**Phosphosites restored by wild-type RON13 in Toxoplasma gondii knock-down tachyzoites**

RON13 is a rhoptry neck kinase required for efficient host cell invasion by Toxoplasma gondii. Here a line in which RON13 expression was lowered by a promoter swap is compared with the same line complemented with wild-type RON13. Extracellular tachyzoites grown in human foreskin fibroblasts were analysed after Ti-IMAC phosphopeptide enrichment.

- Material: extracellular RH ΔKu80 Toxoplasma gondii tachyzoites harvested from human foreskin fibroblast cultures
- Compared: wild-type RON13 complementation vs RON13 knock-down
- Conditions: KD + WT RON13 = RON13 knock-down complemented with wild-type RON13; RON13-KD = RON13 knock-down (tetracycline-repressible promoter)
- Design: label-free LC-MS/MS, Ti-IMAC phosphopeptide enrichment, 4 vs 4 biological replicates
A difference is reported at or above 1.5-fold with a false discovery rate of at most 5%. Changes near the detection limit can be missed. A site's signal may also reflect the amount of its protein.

Of 11885 phosphorylation sites tested, 9 were higher and none lower in “KD + WT RON13” than in “RON13-KD”.

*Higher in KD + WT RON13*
gene	site	protein name	fold change	consistent replicates
TGGT1_310010	S722	rhoptry neck protein RON1	100×	4/4
TGGT1_201780	S764	microneme protein MIC2	15×	4/4
TGGT1_243730	S85	rhoptry protein ROP9	9.5×	4/4
TGGT1_308090	S59	rhoptry protein ROP5	8.8×	4/4
TGGT1_253820	S45	Immune mapped protein 2 N-terminal domain-containing protein	8.2×	4/4
TGGT1_315750	T54	Uncharacterized protein	7.6×	4/4
TGGT1_232830	T760	putative vacuolar proton translocating ATPase subunit A	4.6×	4/4
TGGT1_212820	S790	ubiquitin family protein	3.8×	4/4
TGGT1_203310	S41	dense granule protein GRA7	3.5×	4/4

Restoring RON13 raises phosphorylation on the rhoptry neck protein RON1, the rhoptry proteins ROP9 and ROP5, the microneme adhesin MIC2 and the dense granule protein GRA7.